# RHTO_00838 (Hydroxyacylglutathione hydrolase), Rhodotorula toruloides

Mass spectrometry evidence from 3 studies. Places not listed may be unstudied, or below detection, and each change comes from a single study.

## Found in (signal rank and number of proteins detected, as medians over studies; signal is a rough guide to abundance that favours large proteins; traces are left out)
cultured cells: rank 710 of 2800 (3 studies, 520 to 1700)

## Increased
xylose vs glucose as sole carbon source [Rhodotorula toruloides CBS 14 cells grown in batch bioreactor cultures under nitrogen limitation]: 8× (n=3)
adapted strain with 20 mmol/L H2O2 (171 h) vs parental strain without H2O2 (168 h), both in late stationary phase [Rhodotorula toruloides cells grown on xylose in batch bioreactors]: 1.5× (n=3)
xylose vs glucose as carbon source, exponential phase [Rhodotorula toruloides CCT 7815 cells grown in batch bioreactors in chemically defined mineral medium]: 4.1× (n=2)